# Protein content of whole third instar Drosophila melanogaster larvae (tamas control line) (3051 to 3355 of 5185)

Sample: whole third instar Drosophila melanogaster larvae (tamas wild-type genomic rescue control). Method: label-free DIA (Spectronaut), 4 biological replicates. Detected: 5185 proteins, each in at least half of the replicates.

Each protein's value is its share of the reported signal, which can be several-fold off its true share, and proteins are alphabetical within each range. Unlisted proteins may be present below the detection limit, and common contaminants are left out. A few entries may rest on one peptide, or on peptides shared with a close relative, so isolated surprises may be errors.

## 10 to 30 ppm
141315_at (GEO09367p1) [Q95RA0]; 15010468 (Haloacid dehalogenase-like hydrolase domain-containing protein 2) [Q9VLM9]; Alg11 (GDP-Man:Man(3)GlcNAc(2)-PP-Dol alpha-1,2-mannosyltransferase) [Q9VP06]; Alg14 (UDP-N-acetylglucosamine transferase subunit ALG14) [Q9VXU7]; alpha-Est1 (carboxylesterase) [Q9VIC3]; alpha-Est4 (carboxylesterase) [Q9VIC0]; alpha-Man-Ia (Mannosyl-oligosaccharide alpha-1,2-mannosidase IA) [P53624]; amls (UBX domain-containing protein 6) [Q7K0S5]; Ankrd49 (Ankyrin repeat domain-containing protein 49) [Q9V3Y0]; anon-EST:Posey262 (SD22308p) [Q9VZ66]; anon-EST:Posey66 (Uncharacterized protein, isoform B) [Q9VY24]; Art4 (Probable histone-arginine methyltransferase CARMER) [Q9VH48]; Atx2 (Ataxin-2 homolog) [Q8SWR8]; BcDNA:RH68528 (RH68528p) [Q8SXV4]; Bdbt (Protein Bride of doubletime) [Q9VDE4]; betaggt-I (Geranylgeranyl transferase type-1 subunit beta) [Q24173]; betaTry (Trypsin beta) [P35004]; BG:DS09217.4 (Leucine carboxyl methyltransferase 1) [M9NF32]; bonsai (Small ribosomal subunit protein uS15m) [Q8WTC1]; Brr2 (U5 small nuclear ribonucleoprotein 200 kDa helicase) [Q9VUV9]; Bub3 (Mitotic checkpoint protein BUB3) [Q9VAJ2]; c11.1 (C11.1, isoform A) [Q9W350]; CalpB (Calpain-B) [Q9VT65]; Ccdc6 (LD23434p) [Q9VVC8].
Ccp84Af (Ccp84Af) [O97063]; cert (Ceramide transfer protein) [Q9Y128]; CG10135 (MIP06012p) [Q9VG26]; CG10162 (Ribosome assembly protein 1) [Q9VV61]; CG12096 (26S proteasome non-ATPase regulatory subunit 5) [Q9VYG1]; CG12258 (LD33178p) [Q9VF83]; cg12288 (RRM domain-containing protein) [Q9VJG2]; CG13284-RB (MIP22165p) [D5SHN1]; CG13657 (IP12282p) [Q9VBT4]; CG17467 (Uncharacterized protein, isoform C) [Q59DP3]; CG17486 (Asparagine synthetase domain-containing protein CG17486) [Q5LJP9]; CG18508 (UPF0729 protein CG18508) [O97172]; CG31145 (Extracellular serine/threonine protein CG31145) [A4VCL2]; CG31367 (Uncharacterized protein, isoform C) [A0A0B4KFB8]; CG31554 (Uncharacterized protein, isoform G) [A0A0B4KGL2]; CG3527 (Ribosomal RNA small subunit methyltransferase NEP1) [Q9W4J5]; CG3817 (RRP15-like protein) [Q9VFE6]; CG43427 (Uncharacterized protein CG43427) [Q0KIC3]; CG5021 (Uncharacterized Golgi apparatus membrane protein-like protein CG5021) [Q8IQC1]; CG5033 (Ribosome biogenesis protein BOP1 homolog) [Q7K0Y1]; CG5382 (Zinc finger protein-like 1 homolog) [Q9VD26]; CG5584 (MIP05773p) [Q8IQS4]; CG5641 (Interleukin enhancer-binding factor 2 homolog) [Q9VG73]; CG5969 (Vacuolar ATPase assembly integral membrane protein VMA21 homolog) [Q9VPE4].
CG6073 (Protein HGH1 homolog) [Q9VBG6]; CG6153 (PITH domain-containing protein CG6153) [Q9VK68]; CG8475 (Probable phosphorylase b kinase regulatory subunit beta) [Q9VLS1]; CG8833 (G patch domain-containing protein 1 homolog) [Q9VUA0]; CG9798 (Elongation of very long chain fatty acids protein) [Q95T98]; CG9853 (Golgi to ER traffic protein 4 homolog) [Q9VN19]; CHKov2 (CHK domain ov2) [Q9VBS0]; Chrac-14 (DNA polymerase epsilon subunit 3) [Q9V444]; Cht5 (chitinase) [Q9VFR3]; Coq9 (Ubiquinone biosynthesis protein COQ9, mitochondrial) [Q8MKN0]; Cpr65Aw (Cuticular protein 65Aw, isoform A) [Q9VRU7]; Crag (DENN domain-containing protein Crag) [Q9W3D3]; CSN3 (COP9 signalosome complex subunit 3) [Q8SYG2]; CT15357 (RE54577p) [Q9W128]; CT35055 (Uncharacterized protein, isoform B) [M9PDC1]; CT39634 (Uncharacterized protein, isoform B) [Q7KUK9]; Ctl2 (Choline transporter-like 2) [Q9VAP3]; Ctr1A (Copper transport protein) [M9NE97]; cu (Nocturnin) [A8JQX3]; Cubn (Cubilin homolog) [Q9W332]; cue (Protein cueball) [Q95RU0]; Cyp309a1 (Probable cytochrome P450 309a1) [Q9VQD2]; Cyp6d2 (Probable cytochrome P450 6d2) [Q9W223]; cyri (GH09096p) [Q7K1H0].
Ddx1 (ATP-dependent RNA helicase Ddx1) [Q9VNV3]; Decay (AT03047p) [Q9VET9]; dia (Protein diaphanous) [P48608]; Dis3l2 (Dis3 like 3'-5' exoribonuclease 2, isoform C) [Q8IRJ7]; dl (Embryonic polarity protein dorsal) [P15330]; DmelL1 (LP08709p) [Q9VB88]; DmelL2 (FI01825p) [Q9VB89]; Dmel\CG10031 (BPTI/Kunitz inhibitor domain-containing protein) [Q9VQU0]; Dmel\CG10139 (Uncharacterized protein, isoform B) [A0A0B4LFE1]; Dmel\CG11585 (IP09321p) [Q9VY58]; Dmel\CG11975 (LD32381p) [Q9VHJ2]; Dmel\CG12320 (Protein AAR2 homolog) [Q9VEA6]; Dmel\CG1275 (LD36721p) [Q9I7U1]; Dmel\CG12773 (Solute carrier family 12 member 8) [M9PDG9]; Dmel\CG12814 (Uncharacterized protein, isoform E) [A0A0B4KFK4]; Dmel\CG12974 (RE38102p) [Q7KTW4]; Dmel\CG13048 (Uncharacterized protein, isoform A) [Q9VV17]; Dmel\CG13160 (FXNA-like protease) [A0A0B4KEL4]; Dmel\CG13994 (E3 ubiquitin-protein ligase PPP1R11) [Q9VMI2]; Dmel\CG14292 (CG14292-PA) [Q9VE26]; Dmel\CG14483 (GEO10187p1) [Q4QPR8]; Dmel\CG14615 (RE68036p) [Q9VR51]; Dmel\CG14963 (LP21536p) [Q9VZT9]; Dmel\CG15111 (Uncharacterized protein, isoform A) [A1ZBH2].
Dmel\CG1513 (Oxysterol-binding protein) [A1Z814]; Dmel\CG15531 (Fatty acid desaturase domain-containing protein) [Q9VA93]; Dmel\CG15553 (Proton-coupled folate transporter) [Q9VA14]; Dmel\CG16713 (RH15675p) [Q9VQT7]; Dmel\CG16898 (FI06026p) [A1ZBR1]; Dmel\CG17266 (Peptidyl-prolyl cis-trans isomerase) [Q4V5H1]; Dmel\CG17493 (Uncharacterized protein, isoform B) [M9PGG8]; Dmel\CG2663 (Uncharacterized protein, isoform A) [Q8I099]; Dmel\CG2680 (RE47284p) [Q9W4W5]; Dmel\CG30373 (GEO08456p1) [A1Z7B8]; Dmel\CG3165 (LD40940p) [Q9VQJ7]; Dmel\CG32483 (Retinoid-inducible serine carboxypeptidase) [Q8IRI8]; Dmel\CG34316 (IP17226p) [A1A6X9]; Dmel\CG3841 (Carboxylic ester hydrolase) [Q9VLA4]; Dmel\CG3860 (Oxysterol-binding protein) [A0A0B4LGH8]; Dmel\CG40198 (RE21703p) [Q8SWU8]; Dmel\CG43131 (Uncharacterized protein) [A0A0B4K6S3]; Dmel\CG43346 (LD39232p2) [M9NEW0]; Dmel\CG4612 (LD36772p) [Q9W158]; Dmel\CG4734 (CUB domain-containing protein) [A1Z9B8]; Dmel\CG5149 (MTOR-associated protein MEAK7) [Q9VM22]; Dmel\CG5162 (FI01450p) [Q9VX69]; Dmel\CG5418 (Inosine/uridine-preferring nucleoside hydrolase domain-containing protein) [Q9VK81]; Dmel\CG5611 (IP11341p) [Q9VB17].
Dmel\CG6283 (RE56633p) [Q9VB90]; Dmel\CG6299 (RH52220p) [Q9VXV1]; Dmel\CG7071 (RE40914p) [Q8SXS0]; Dmel\CG7130 (GEO11142p1) [Q9VNW0]; Dmel\CG7378 (Dual specificity protein phosphatase) [A8JUQ2]; Dmel\CG7702 (LP06937p) [Q9VE49]; Dmel\CG7724 (GH25466p) [Q9VVE3]; Dmel\CG8468 (SD10469p) [Q7K1L4]; Dmel\CG9008 (glucose-6-phosphate 1-epimerase) [Q8IP67]; Dmel\CG9451 (GH28721p) [Q9VW00]; Dmel\CG9701 (Cytosolic beta-glucosidase) [Q9VV98]; Dmel\CG9917 (FI17510p1) [Q9VXH7]; DmP29 (LD24657p) [Q9W0X3]; Dmtn (Dementin, isoform G) [B7Z0W3]; Dpit47 (DNA polymerase interacting tetratricopeptide repeat-containing, protein of 47 kDa) [A1Z6M6]; Dscam1 (Down syndrome cell adhesion molecule 1, isoform AR) [Q0E9L2]; dSpb1 (Putative rRNA methyltransferase) [Q9VXK5]; Dus3 (tRNA-dihydrouridine(47) synthase [NAD(P)(+)]) [Q9VIS4]; ea (Serine protease ea) [P13582]; Eaat1 (Amino acid transporter) [A0A6H2EIE0]; EG:152A3.3 (EG:152A3.3 protein) [O46052]; eIF2Bbeta (Translation initiation factor eIF2B subunit beta) [O76863]; Elp2 (Elongator complex protein 2) [Q7K4B3]; EMC2B (ER membrane protein complex subunit 2) [Q9VEQ2].
EMC8-9 (ER membrane protein complex subunit 8/9 homolog) [Q9W1Y1]; ENGase (Endo-beta-N-acetylglucosaminidase, isoform B) [Q86B46]; Faf2 (Fas-associated factor 2, isoform A) [Q9VJ58]; FarO (Fatty acyl-CoA reductase) [Q9W508]; FBgn0053978 (Uncharacterized protein, isoform C) [Q2PDM3]; flw (Serine/threonine-protein phosphatase beta isoform) [P48462]; Fmo1 (Flavin-containing monooxygenase) [Q9W1E9]; fwe (Calcium channel flower) [Q95T12]; fws (Conserved oligomeric Golgi complex subunit 5) [Q9VJD3]; galla-2 (MIP18 family protein galla-2) [Q9VTC4]; Galphai (G protein alpha i subunit) [P20353]; gammaTub23C (Tubulin gamma-1 chain) [P23257]; garz (Golgi-specific brefeldin A-resistance guanine nucleotide exchange factor 1) [A0A0B4K7N0]; GatC (Glutamyl-tRNA(Gln) amidotransferase subunit C, mitochondrial) [Q86BL4]; gbb (Protein 60A) [P27091]; Gbs-76A (Glycogen-binding subunit 76A) [Q9VVY3]; GILT2 (GILT-like protein 2) [Q9VCK1]; Gnpat (Dihydroxyacetone phosphate acyltransferase) [A0A0B4KHK0]; Golgin84 (Golgin-84) [Q8SZ63]; gro (Protein groucho) [P16371]; gw (Protein Gawky) [Q8SY33]; Gyf (GIGYF family protein Gyf) [Q7KQM6]; Hat1 (Histone acetyltransferase type B catalytic subunit) [Q0KIB3]; Hcf (Host cell factor) [Q9V4C8].
Hip1 (Huntingtin interacting protein 1, isoform B) [Q86BS5]; HL03644 (GH02816p) [Q9W043]; Hmgcl (hydroxymethylglutaryl-CoA lyase) [Q9VM58]; homer (Homer, isoform F) [M9PB54]; hook (Protein hook) [Q24185]; Hsc20 (Heat shock protein cognate 20) [A8JNT7]; icln (Methylosome subunit pICln) [A1ZAW5]; Icmt (Protein-S-isoprenylcysteine O-methyltransferase) [Q9VU37]; igl (Igloo, isoform A) [Q7JPS2]; Ip259 (Ribosome biogenesis protein NSA2 homolog) [O76994]; Ipk2 (Kinase) [Q9VPR6]; Jon25Bi (Jonah 25Bi) [Q9VMX7]; Kank (Kank, isoform G) [A0A0B4JCT6]; Klp98A (Kinesin-like protein Klp98A) [Q9VB25]; l(2)k01209 (Uridine kinase) [A1ZAS3]; l(2)k05911 (Phenoloxidase-activating factor 2) [Q9VK10]; Lac (Lachesin) [Q24372]; Lamtor2 (Ragulator complex protein LAMTOR2 homolog) [Q9V8I2]; Las (Lipoyl synthase, mitochondrial) [Q7JQW6]; Lcp65Ad (Cuticle protein LCP65Ad) [P91939]; LD45253 (GEO11246p1) [Q9VL29]; Lk6 (non-specific serine/threonine protein kinase) [Q9VGI4]; LSm3 (U6 snRNA-associated Sm-like protein LSm3) [Q8IMX8]; Ltn1 (E3 ubiquitin-protein ligase listerin) [Q9VW09].
Mal-A2 (Maltase A2) [P07191]; MAP1B (Methionine aminopeptidase) [Q9VKV9]; Mat1 (CDK-activating kinase assembly factor MAT1) [Q7KPG8]; MESK2 (Misexpression suppressor of KSR 2, isoform D) [Q8IRK7]; Mettl2 (tRNA N(3)-methylcytidine methyltransferase Mettl2) [Q86BS6]; MICU3 (Mitochondrial calcium uptake 3, isoform F) [A0A0B4KGC9]; Mkk4 (mitogen-activated protein kinase kinase) [O61444]; mle (Dosage compensation regulator mle) [P24785]; Mocs2A (Molybdopterin synthase sulfur carrier subunit) [P0C919]; Mocs3 (Adenylyltransferase and sulfurtransferase MOCS3) [Q9VLJ8]; Mpc2a (Mitochondrial pyruvate carrier) [Q9VHB1]; mri (AT10158p) [Q0E8K5]; mRpL1 (Large ribosomal subunit protein uL1m) [Q9VHT5]; mRpL13 (Large ribosomal subunit protein uL13m) [Q9VJ38]; mRpL23 (Large ribosomal subunit protein uL23m) [Q9W021]; mRpL33 (Large ribosomal subunit protein bL33m) [Q9W4L1]; mRpL41 (Large ribosomal subunit protein mL41) [Q7JZM8]; mRpL46 (Large ribosomal subunit protein mL46) [Q9W086]; mRpS28 (FI07234p) [A1ZBA5]; mRpS6 (Small ribosomal subunit protein bS6m) [Q9VZD5]; mRpS7 (Small ribosomal subunit protein uS7m) [Q9VKX4]; msps (Protein mini spindles) [Q9VEZ3]; mtd (Oxidation resistance protein 1) [A0A0B4K620]; mtm (phosphatidylinositol-3,5-bisphosphate 3-phosphatase) [Q9VMI9].
Mtx2 (LD33138p) [Q9VW58]; Muc55B (Mucin 55B, isoform A) [A1ZB24]; Mul1 (Mitochondrial E3 ubiquitin protein ligase 1) [Q9VZJ9]; Nadk2 (NAD kinase 2, mitochondrial) [A0A0B4KEG0]; Ncc69 (Sodium chloride cotransporter 69, isoform C) [M9PCA7]; Ndc1 (Nucleoporin Ndc1) [Q9VCG4]; neo (GH22837p) [Q9VAG2]; Npc1a (Niemann-Pick type C-1a, isoform A) [Q9VL24]; Npc2d (Niemann-Pick type C-2d) [Q9VH32]; Npc2f (LP08842p) [Q9VCC8]; nrv3 (Nervana 3, isoform E) [M9PDX8]; Ns2 (Nucleolar GTP-binding protein 2) [Q7JXU4]; NtR (NtR, isoform B) [A0A0B4K8A6]; Nup43 (Nucleoporin 43kD) [Q9VE85]; Nup98-96 (Nuclear pore complex protein Nup98-Nup96) [Q9VCH5]; ogre (Innexin inx1) [P27716]; Orct (Organic cation transporter protein) [Q9VCA2]; Ote (Otefin) [P20240]; p38c (Putative mitogen-activated protein kinase 14C) [P83100]; p8 (RH17958p) [Q9VKC5]; Parp (Poly [ADP-ribose] polymerase) [P35875]; PGRP-SB1 (Peptidoglycan-recognition protein SB1) [Q70PY2]; PH4alphaSG1 (procollagen-proline 4-dioxygenase) [Q9VA63]; pit (Probable ATP-dependent RNA helicase pitchoune) [Q9VD51].
pnut (Protein peanut) [P40797]; Polr1C (DNA-directed RNA polymerases I and III subunit RPAC1) [Q9VMX3]; Polr2B (DNA-directed RNA polymerase II subunit RPB2) [P08266]; Pp4-19C (Serine/threonine-protein phosphatase 4 catalytic subunit) [O76932]; Ppt2 (Lysosomal thioesterase PPT2 homolog) [Q9VKH6]; Prp39 (Pre-mRNA-processing factor 39) [Q7KRW8]; qkr58E-3 (QKR58E-3) [O44434]; Rab14 (Ras-related protein Rab-14) [O18336]; Raf (Raf homolog serine/threonine-protein kinase Raf) [P11346]; Rbcn-3A (Rabconnectin-3A) [Q9W425]; Rbcn-3B (Rabconnectin-3B, isoform A) [Q9W543]; Rga (Regulator of gene activity) [Q94547]; RtcB (RNA-splicing ligase RtcB homolog) [Q9VIW7]; rudhira (Breast carcinoma-amplified sequence 3 homolog) [Q8SY41]; Sas10 (Something about silencing protein 10) [Q9I7W5]; Sbds (Ribosome maturation protein SBDS) [Q9VRY5]; sdk (Protein sidekick) [O97394]; Sec20 (IP18173p) [Q9VNI9]; Sf3b3 (Splicing factor 3B subunit 3) [Q9W0M7]; Ski6 (FI07225p) [Q9VK19]; Slmap (Sarcolemmal membrane-associated protein) [Q9W5R5]; sloth2 (Ubiquinol-cytochrome c reductase complex assembly factor 6) [B7Z0X7]; SMAP (FI20236p1) [A1Z7K6]; Smn (Survival motor neuron protein) [Q9VV74].
SmydA-8 (SET domain-containing protein SmydA-8, isoform B) [P83501]; SNF4Agamma (IP17340p) [A1A703]; Snr1 (GH08712p) [Q24090]; Spn28Dc (Serine protease inhibitor 28Dc) [Q9VLU4]; Sptr (Sepiapterin reductase) [O76752]; Ssk (Protein snakeskin) [Q9VW87]; Ssu72 (RNA polymerase II subunit A C-terminal domain phosphatase SSU72) [Q9VWE4]; ssx (Protein sex-lethal) [O76876]; strat (Guanine nucleotide exchange factor MSS4 homolog) [Q9VLP3]; sturkopf (Lipid droplet-associated hydrolase) [Q9W0H3]; Syx13 (LD27581p) [Q9VU45]; Syx5 (Syntaxin-5) [Q24509]; tacc (Transforming acidic coiled-coil protein, isoform J) [A0A0B4JCV4]; Tango2 (Transport and Golgi organization protein 2) [Q9VYA8]; Tango5 (FI17817p1) [Q9W2S1]; Targ1 (ADP-ribose glycohydrolase OARD1) [Q9VP69]; TBC1D23 (TBC1 domain family member 23) [Q9VPW9]; Tbcd (Tubulin-specific chaperone D) [Q9VQ78]; Tes (Testin) [A1ZAT5]; TH1 (Negative elongation factor D) [Q24134]; Tl (Protein toll) [P08953]; Tmem208 (Transmembrane protein 208) [A1ZA77]; tok (Protein tolkin) [Q9VC47]; Tom5 (RH17559p) [Q8IRD0].
Trmt61 (tRNA (adenine(58)-N(1))-methyltransferase catalytic subunit TRMT61A) [Q9VBH7]; Trs23 (Trafficking protein particle complex subunit) [Q9VLI9]; Ttc19 (Tetratricopeptide repeat protein 19 homolog, mitochondrial) [Q8SYD0]; TwdlQ (RT03535p) [Q9VBC8]; TwdlY (RE02040p) [Q8IR10]; twin (poly(A)-specific ribonuclease) [Q7K112]; U2af38 (Splicing factor U2af 38 kDa subunit) [Q94535]; Ube3a (HECT-type E3 ubiquitin transferase) [Q9VTH1]; Ube4A (Ubiquitin conjugation factor E4 A) [Q9U4F8]; Ugt49C1 (UDP-glucuronosyltransferase) [Q9W2J3]; Unr (RNA-binding protein Unr) [B7Z0E2]; vers (LD20590p) [Q9VTT2]; Vps26 (Vacuolar protein sorting-associated protein 26) [Q9W552]; Vps36 (Vacuolar protein-sorting-associated protein 36) [Q9VU87]; yellow-d (GH10609p) [Q9W1R1]; Yp2 (Vitellogenin-2) [P02844]; Yp3 (Vitellogenin-3) [P06607].